**Saccharomyces cerevisiae General transcription and DNA repair factor IIH subunit TFB4 (TFB4) [Q12004]**

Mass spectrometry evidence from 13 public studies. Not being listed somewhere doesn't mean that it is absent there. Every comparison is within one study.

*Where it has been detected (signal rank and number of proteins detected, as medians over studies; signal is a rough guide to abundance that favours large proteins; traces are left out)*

* cultured cells — no. 2500 of 3800 (8 studies, middle half 2200 to 2600)

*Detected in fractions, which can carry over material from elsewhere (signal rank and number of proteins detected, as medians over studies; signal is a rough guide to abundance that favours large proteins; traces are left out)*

* cultured cells, chromatin — no. 960 of 4300 (2 studies, 760 to 1200)

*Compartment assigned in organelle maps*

* nucleus — yeast cells

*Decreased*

* tunicamycin (4 h) vs untreated, in rpn4 deletion cells — wild-type Saccharomyces cerevisiae cells grown in SCD medium — 1.7-fold (n=4)
* Zeocin vs untreated, in wild-type cells — chromatin fraction of alpha-factor G1-arrested Saccharomyces cerevisiae cells — 2.7-fold (n=3)

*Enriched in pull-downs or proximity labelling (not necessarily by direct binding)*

* HA-PUB1 WT pull-down vs background control pull-down — anti-HA pull-downs from Saccharomyces cerevisiae cell lysates — 4.2-fold (n=5)